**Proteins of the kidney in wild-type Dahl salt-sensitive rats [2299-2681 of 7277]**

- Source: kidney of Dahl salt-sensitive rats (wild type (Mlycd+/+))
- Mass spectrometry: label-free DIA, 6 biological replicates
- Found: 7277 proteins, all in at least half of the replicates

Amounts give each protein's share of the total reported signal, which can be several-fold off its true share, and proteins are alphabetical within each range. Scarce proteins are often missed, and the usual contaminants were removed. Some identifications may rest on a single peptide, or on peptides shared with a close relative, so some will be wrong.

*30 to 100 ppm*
A0A8I5ZP60; A0A8I6A1V1; A0A8I6A2B3; A0A8I6A5Y0; A0A8I6AE36; A0A8I6AVP3; A0A8I6GHY8; A0A8I6GK94; Abca2 (ATP-binding cassette sub-family A member 2); Abcb1 (ATP-dependent translocase ABCB1); AC114845.1 (UDP-glucuronosyltransferase); Acbd3 (Golgi resident protein GCP60); Acp5 (Tartrate-resistant acid phosphatase type 5); Afg3l1 (AFG3 (ATPase family gene 3)-like 1); Anks4b (Ankyrin repeat and sterile alpha motif domain containing 4B); Arfgap2 (ADP-ribosylation factor GTPase-activating protein 2); Ascc2 (Activating signal cointegrator 1 complex subunit 2); Atad1 (Outer mitochondrial transmembrane helix translocase); Atp11a (Phospholipid-transporting ATPase); Atp13a1 (Endoplasmic reticulum transmembrane helix translocase).
Atp6v0c (V-type proton ATPase 16 kDa proteolipid subunit c); Atp6v0d2 (V-type proton ATPase subunit d 2); Atp6v1g3 (V-type proton ATPase subunit G); Atpaf2 (ATP synthase mitochondrial F1 complex assembly factor 2); B1H282; B2GV97; Bckdhb (2-oxoisovalerate dehydrogenase subunit beta, mitochondrial); Bcl7a (B-cell CLL/lymphoma 7 protein family member A); Bin1 (Myc box-dependent-interacting protein 1); Bloc1s1 (Biogenesis of lysosome-related organelles complex 1 subunit 1); Bloc1s2 (Biogenesis of lysosome-related organelles complex-1 subunit 2); Cad (Multifunctional protein CAD); Card19 (Caspase recruitment domain family, member 19); Cars1 (Cysteine--tRNA ligase, cytoplasmic); Cars2 (cysteine--tRNA ligase); Cav1 (Caveolin-1); Ccar1 (Cell division cycle and apoptosis regulator protein 1); Ccdc141 (Coiled-coil domain-containing protein 141); Ccdc47 (PAT complex subunit CCDC47); Cdh11 (Cadherin 11).
Chmp1a (Charged multivesicular body protein 1A); Chmp4b (Charged multivesicular body protein 4B); Chordc1 (Cysteine and histidine-rich domain-containing protein 1); Cimap1b (Ciliary microtubule associated protein 1B); Cndp1 (Beta-Ala-His dipeptidase); Cnnm2 (Metal transporter CNNM2); Commd3 (COMM domain-containing protein 3); Commd9 (COMM domain containing 9); Coq4 (Ubiquinone biosynthesis protein COQ4 homolog, mitochondrial); Cox15 (Cytochrome c oxidase assembly homolog COX15); Crip2 (Cysteine-rich protein 2); Cryzl1 (Crystallin zeta like 1); Ctdsp1 (protein-serine/threonine phosphatase); D3ZHB5; D4A908; Dad1 (Dolichyl-diphosphooligosaccharide--protein glycosyltransferase subunit DAD1); Dcps (m7GpppX diphosphatase); Dhrs1 (Dehydrogenase/reductase SDR family member 1); Dmwd (non-specific serine/threonine protein kinase); Dmxl1 (DmX-like protein 1).
Dmxl2 (Dmx-like 2); Dnajc5 (DnaJ homolog subfamily C member 5); Dpm1 (Dolichol-phosphate mannosyltransferase subunit 1); Dynlrb1 (Dynein light chain roadblock-type 1); Ei24 (Etoposide-induced protein 2.4 homolog); Eif2b5 (Translation initiation factor eIF2B subunit epsilon); Eif3h (Eukaryotic translation initiation factor 3 subunit H); Eif4e (Eukaryotic translation initiation factor 4E); Elac2 (Zinc phosphodiesterase ELAC protein 2); Eml4 (Echinoderm microtubule-associated protein-like 4); Entpd1 (Ectonucleoside triphosphate diphosphohydrolase 1); Epm2aip1 (EPM2A interacting protein 1); Erap1 (Endoplasmic reticulum aminopeptidase 1); Erc1 (ELKS/Rab6-interacting/CAST family member 1); Erh (Enhancer of rudimentary homolog); Exog (Nuclease EXOG, mitochondrial); Fam114a2 (Family with sequence similarity 114, member A2); Fdx1 (Adrenodoxin, mitochondrial); Fermt1 (FERM domain containing kindlin 1); Fmnl1 (Formin-like 1).
Fnbp1l (Formin-binding protein 1-like); Fubp3 (Far upstream element binding protein 3); Gapvd1 (GTPase activating protein and VPS9 domains 1); Gca (Grancalcin); Gga1 (Golgi associated, gamma adaptin ear containing, ARF binding protein 1); Gipc1 (PDZ domain-containing protein GIPC1); Gnai1 (Guanine nucleotide-binding protein G(i) subunit alpha-1); Gopc (Golgi-associated PDZ and coiled-coil motif-containing protein); Gpalpp1 (GPALPP motifs-containing protein 1); Gpd1l2 (Glycerol-3-phosphate dehydrogenase [NAD(+)]); Gspt1 (G1 to S phase transition 1); H1-0 (Histone H1.0); Hars2 (histidine--tRNA ligase); Herc4 (Probable E3 ubiquitin-protein ligase HERC4); Hm13 (MCTS family member 2); Hmgb3l1 (High mobility group protein B3); Hnrnph3 (Heterogeneous nuclear ribonucleoprotein H3); Hspa12b (Heat shock protein family A (Hsp70) member 12B); Ifi47 (Interferon gamma inducible protein 47); Inpp5b (Type II inositol 1,4,5-trisphosphate 5-phosphatase).
Ireb2 (Iron-responsive element-binding protein 2); Irf3 (Interferon regulatory factor 3); Itgav (Integrin subunit alpha V); Jpt2 (Jupiter microtubule associated homolog 2); Lclat1 (Lysocardiolipin acyltransferase 1); Llgl2 (LLGL scribble cell polarity complex component 2); Lman2l (Lectin, mannose-binding 2-like); Lmtk2 (Serine/threonine-protein kinase LMTK2); Lrg1 (Leucine-rich alpha-2-glycoprotein 1); Lsm6 (U6 snRNA-associated Sm-like protein LSm6); Mars2 (Methionine--tRNA ligase, mitochondrial); Meak7 (MTOR-associated protein MEAK7); Mecp2 (Methyl-CpG-binding protein 2); Met (Hepatocyte growth factor receptor); Mia2 (Melanoma inhibitory activity protein 2); Mix23 (Protein MIX23); Mmrn2 (Multimerin-2); Mrpl32 (Large ribosomal subunit protein bL32m); Mrpl4 (Large ribosomal subunit protein uL4m); Mrpl42 (Large ribosomal subunit protein mL42).
Mrps34 (SplA/ryanodine receptor domain and SOCS box containing 3); Mrps35 (Mitochondrial ribosomal protein S35); Mrps5 (Small ribosomal subunit protein uS5m); Mt-nd5 (NADH-ubiquinone oxidoreductase chain 5); Mtpn (Myotrophin); Mvd (Diphosphomevalonate decarboxylase); Mxra8 (Matrix remodeling-associated protein 8); Myo1f (Myosin IF); Nadk2 (NAD kinase 2, mitochondrial); Nat1 (Arylamine N-acetyltransferase 1); Ncald (Neurocalcin-delta); Ncbp1 (Nuclear cap-binding protein subunit 1); Ndufaf3 (NADH dehydrogenase [ubiquinone] 1 alpha subcomplex assembly factor 3); Ndufaf7 (Protein arginine methyltransferase NDUFAF7, mitochondrial); Nt5dc1 (5'-nucleotidase domain-containing protein 1); Nup155 (Nuclear pore complex protein Nup155); Nup205 (Nucleoporin 205); Osbpl1a (Oxysterol-binding protein-related protein 1); Osgep (tRNA N6-adenosine threonylcarbamoyltransferase); Oxsm (3-oxoacyl-[acyl-carrier-protein] synthase, mitochondrial).
Oxsr1 (Serine/threonine-protein kinase OSR1); P20759 (Ig gamma-1 chain C region); Papss2 (3'-phosphoadenosine 5'-phosphosulfate synthase 2); Parl (Presenilin-associated rhomboid-like protein, mitochondrial); Parp1 (Poly [ADP-ribose] polymerase 1); Pcdh1 (Protocadherin 1); Pdcd10 (Programmed cell death protein 10); Pitpna (Phosphatidylinositol transfer protein alpha isoform); Plcb1 (1-phosphatidylinositol 4,5-bisphosphate phosphodiesterase beta-1); Pnpla8 (Calcium-independent phospholipase A2-gamma); Prep (Prolyl endopeptidase); Prxl2a (Peroxiredoxin-like 2A); Ptprf (Receptor-type tyrosine-protein phosphatase F); Pts (6-pyruvoyl tetrahydrobiopterin synthase); Q4QQS6; Rabep2 (Rab GTPase-binding effector protein 2); Rai14 (Ankycorbin); Ranbp2 (E3 SUMO-protein ligase RanBP2); Rap2b (Ras-related protein Rap-2b); Rbp4 (Retinol-binding protein 4).
Rdh16 (Retinol dehydrogenase 16); Rexo2 (Oligoribonuclease, mitochondrial); Rpia (Ribose-5-phosphate isomerase); Rpl18a (Large ribosomal subunit protein eL20); Rpl23 (Large ribosomal subunit protein uL14); Sarnp (SAP domain-containing ribonucleoprotein); Sart3 (Spliceosome associated factor 3, U4/U6 recycling protein); Sdc4 (Syndecan-4); Sdhd (Succinate dehydrogenase [ubiquinone] cytochrome b small subunit, mitochondrial); Sema4b (Semaphorin 4B); Setd3 (Actin-histidine N-methyltransferase); Sf3b4 (Splicing factor 3B subunit 4); Siae (Sialate O-acetylesterase); Slc12a6 (Solute carrier family 12, member 6); Slc1a1 (Excitatory amino acid transporter 3); Slc25a51 (Mitochondrial nicotinamide adenine dinucleotide transporter SLC25A51); Slc28a2 (Sodium/nucleoside cotransporter 2); Slc4a1 (Band 3 anion transport protein); Slc7a1 (High affinity cationic amino acid transporter 1); Smchd1 (Structural maintenance of chromosomes flexible hinge domain containing 1).
Snap23 (Synaptosomal-associated protein 23); Snrpc (U1 small nuclear ribonucleoprotein C); Spg21 (Maspardin); Spryd4 (SPRY domain-containing protein 4); Srprb (Signal recognition particle receptor subunit beta); Srrt (Arsenite-resistance protein 2); Srsf5 (Serine/arginine-rich splicing factor 5); Ssr3 (Translocon-associated protein subunit gamma); Stx3 (Syntaxin-3); Tbcd (Tubulin-specific chaperone D); Them4 (Acyl-coenzyme A thioesterase THEM4); Timm8a (Mitochondrial import inner membrane translocase subunit Tim8 A); Tjp2 (Tight junction protein 2); Tmem70 (Transmembrane protein 70); Tpk1 (Thiamine pyrophosphokinase); Trappc4 (Trafficking protein particle complex subunit 4); Trappc5 (Trafficking protein particle complex subunit 5); Triap1 (TP53 regulated inhibitor of apoptosis 1); Trim3 (Tripartite motif-containing protein 3); Trip12 (E3 ubiquitin-protein ligase TRIP12).
Ttc1 (Tetratricopeptide repeat protein 1); Uba3 (NEDD8-activating enzyme E1 catalytic subunit); Ube2g2 (Ubiquitin-conjugating enzyme E2G 2); Usp14 (Ubiquitin carboxyl-terminal hydrolase); Usp15 (Ubiquitin carboxyl-terminal hydrolase 15); Vps13a (Vacuolar protein sorting 13 homolog A); Vps45 (Vacuolar protein sorting-associated protein 45); Wdfy3 (WD repeat and FYVE domain-containing protein 3); Xpo7 (Exportin 7); Xrcc1 (DNA repair protein XRCC1); Yars2 (Tyrosine--tRNA ligase, mitochondrial); Zfyve26 (Zinc finger FYVE domain-containing protein 26).

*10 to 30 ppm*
A0A0G2K1E1; A0A8I5ZKD4; A0A8I5ZN47; A0A8I6AFY4; A0A8I6GKN5; A3KNA0; Ablim1 (Actin-binding LIM protein 1); Acsl3 (Fatty acid CoA ligase Acsl3); Actr1b (Actin related protein 1B); Afg1l (AFG1-like ATPase); Agrn (Agrin); Aimp2 (Aminoacyl tRNA synthase complex-interacting multifunctional protein 2); Ankfy1 (Rabankyrin-5); Arfgef3 (ARFGEF family member 3); Arfip2 (Arfaptin-2); Arhgap10 (Rho GTPase-activating protein 10); Arid2 (AT-rich interactive domain-containing protein 2); B4F7C2; Babam1 (BRISC and BRCA1-A complex member 1); Bles03 (UPF0696 protein C11orf68 homolog); C19h1orf198 (Similar to human chromosome 1 open reading frame 198); C4bpa (C4b-binding protein alpha chain); Ca14 (carbonic anhydrase); Cdc5l (Cell division cycle 5-like protein); Cnp (2',3'-cyclic-nucleotide 3'-phosphodiesterase); Cog7 (Conserved oligomeric Golgi complex subunit 7); Commd10 (COMM domain containing 10); Coq5 (2-methoxy-6-polyprenyl-1,4-benzoquinol methylase, mitochondrial).
Cpne7 (Copine-7); Cpox (Oxygen-dependent coproporphyrinogen-III oxidase, mitochondrial); Cul4b (Cullin-4B); Cyp2d26 (Cytochrome P450 2D26); Cyth1 (Cytohesin-1); D4ADD8; Dcakd (Dephospho-CoA kinase domain-containing protein); Dera (deoxyribose-phosphate aldolase); Dhx30 (ATP-dependent RNA helicase DHX30); Dnaja4 (DnaJ (Hsp40) homolog, subfamily A, member 4); Dpm3 (Dolichol-phosphate mannosyltransferase subunit 3); Dync1i2 (Cytoplasmic dynein 1 intermediate chain 2); Ecpas (Proteasome adapter and scaffold protein ECM29); Efr3a (EFR3 homolog A); Eif1a (Eukaryotic translation initiation factor 1A); Eif1b (Eukaryotic translation initiation factor 1B); Elmo2 (Engulfment and cell motility 2); Elp1 (Elongator complex protein 1); Eny2 (Transcription and mRNA export factor ENY2); Erbin (Erbin); Espn (Espin); Exoc6 (Exocyst complex component 6); F10 (Coagulation factor X); F7F875; Farp2 (FERM, ARHGEF and pleckstrin domain-containing protein 2); Fbln1 (Fibulin-1); Fbln5 (Fibulin-5); Fxyd1 (Phospholemman).
Gak (Cyclin-G-associated kinase); Gbf1 (Golgi brefeldin A resistant guanine nucleotide exchange factor 1); Gcat (Glycine C-acetyltransferase); Gchfr (GTP cyclohydrolase 1 feedback regulatory protein); Gfer (FAD-linked sulfhydryl oxidase ALR); Gfpt1 (Glutamine--fructose-6-phosphate aminotransferase [isomerizing] 1); Glyr1 (Cytokine-like nuclear factor N-PAC); Gnpda2 (Glucosamine-6-phosphate deaminase 2); Golga5 (Golgin subfamily A member 5); Gpc4 (Glypican 4); Gusb (Beta-glucuronidase); Hccs (Holocytochrome c-type synthase); Hnf4a (Hepatocyte nuclear factor 4-alpha); Impdh2 (Inosine-5'-monophosphate dehydrogenase 2); Inpp5a (Inositol polyphosphate-5-phosphatase A); Ipo7 (Importin 7); Itpr3 (Inositol 1,4,5-trisphosphate-gated calcium channel ITPR3); Ivns1abp (Influenza virus NS1A binding protein); Lama2 (Laminin subunit alpha 2); Limch1 (LIM and calponin homology domains 1); Lmcd1 (LIM and cysteine-rich domains protein 1); Lrrc19 (Leucine-rich repeat-containing protein 19); Lrrd1 (Leucine-rich repeat and death domain-containing protein 1); Man1a2 (alpha-1,2-Mannosidase); Manf (Mesencephalic astrocyte-derived neurotrophic factor); Mapk14 (Mitogen-activated protein kinase 14); Mapk9 (Mitogen-activated protein kinase 9); Mark3 (MAP/microtubule affinity-regulating kinase 3).
Memo1 (Protein MEMO1); Mettl26 (Methyltransferase-like 26); Mfn2 (Mitofusin-2); Mme (Neprilysin); Mrpl28 (Large ribosomal subunit protein bL28m); Mrps2 (Mitochondrial ribosomal protein S2); Mrps25 (Small ribosomal subunit protein mS25); Mt-nd2 (NADH-ubiquinone oxidoreductase chain 2); Mydgf (Myeloid-derived growth factor); Myo1e (Unconventional myosin-Ie); Nek9 (Serine/threonine-protein kinase Nek9); Npm3 (Nucleoplasmin-3); Nt5c3b (7-methylguanosine phosphate-specific 5'-nucleotidase); Nudcd2 (NudC domain-containing protein 2); Nup214 (Nucleoporin 214); Nup93 (Nuclear pore complex protein Nup93); Ocln (Occludin); Odr4 (Protein odr-4 homolog); Oxnad1 (Oxidoreductase NAD-binding domain-containing protein 1); Pank4 (4'-phosphopantetheine phosphatase); Pappa (Pappalysin-1); Pdlim5 (PDZ and LIM domain protein 5); Pfkp (ATP-dependent 6-phosphofructokinase, platelet type); Pi4k2a (Phosphatidylinositol 4-kinase type 2-alpha); Pign (GPI ethanolamine phosphate transferase 1); Pithd1 (PITH domain-containing protein 1); Pla2g15 (Lysosomal phospholipase A and acyltransferase); Plod3 (Multifunctional procollagen lysine hydroxylase and glycosyltransferase LH3).
Pm20d2 (Xaa-Arg dipeptidase); Pnkd (PNKD metallo-beta-lactamase domain containing); Pole3 (DNA polymerase epsilon subunit 3); Ppp5c (Serine/threonine-protein phosphatase 5); Prkaa2 (5'-AMP-activated protein kinase catalytic subunit alpha-2); Prkaca (cAMP-dependent protein kinase catalytic subunit alpha); Prodh2 (Hydroxyproline dehydrogenase); Prpsap2 (Phosphoribosyl pyrophosphate synthase-associated protein 2); Prune1 (Exopolyphosphatase PRUNE1); Psmd9 (26S proteasome non-ATPase regulatory subunit 9); Q3B8R7; Q4G067; Rab1b (Ras-related protein Rab-1B); Rab38 (Ras-related protein Rab); Rab3ip (Rab-3A-interacting protein); Rab4a (Ras-related protein Rab-4A); Rbm25l1 (RNA binding motif protein 25-like 1); Rcn2 (Reticulocalbin-2); Ren1 (Renin); Rpl31 (Large ribosomal subunit protein eL31); Rwdd4 (RWD domain-containing protein 4); Selenoi (Selenoprotein I); Sgpl1 (Sphingosine-1-phosphate lyase 1); Skic2 (SKI2 subunit of superkiller complex); Skic3 (SKI3 subunit of superkiller complex); Slc12a7 (Solute carrier family 12 member 7); Slc17a1 (Sodium-dependent phosphate transport protein 1); Slc44a1 (Choline transporter-like protein 1).
Slc67a1 (Solute carrier family 22 member 18); Slc7a7 (Y+L amino acid transporter 1); Snrnp40 (U5 small nuclear ribonucleoprotein 40 kDa protein); Sptlc2 (Serine palmitoyltransferase 2); Srp54 (Signal recognition particle subunit SRP54); Stambp (STAM-binding protein); Stk4 (non-specific serine/threonine protein kinase); Strap (Serine-threonine kinase receptor-associated protein); Synj1 (Synaptojanin-1); Tacc2 (Transforming, acidic coiled-coil containing protein 2); Tek (receptor protein-tyrosine kinase); Tgfbi (Transforming growth factor-beta-induced protein ig-h3); Thoc1 (THO complex subunit 1); Thumpd1 (THUMP domain-containing protein 1); Tollip (Toll-interacting protein); Trappc11 (Trafficking protein particle complex subunit 11); Trappc12 (Trafficking protein particle complex subunit 12); Trappc8 (Trafficking protein particle complex subunit 8); Trmt10c (tRNA methyltransferase 10 homolog C); Ttc38 (Tetratricopeptide repeat protein 38); Ttll12 (Tubulin tyrosine ligase like 12); Tubg1 (Tubulin gamma-1 chain); Uba5 (Ubiquitin-like modifier-activating enzyme 5); Ubap2l (Ubiquitin associated protein 2-like); Ube2b (Ubiquitin-conjugating enzyme E2 B); Ubxn7 (UBX domain-containing protein 7); Vps26c (Vacuolar protein sorting-associated protein 26C); Washc1 (WASH complex subunit 1).
Wdr37 (WD repeat-containing protein 37); Wdr82 (WD repeat-containing protein 82); Ykt6 (Synaptobrevin homolog YKT6).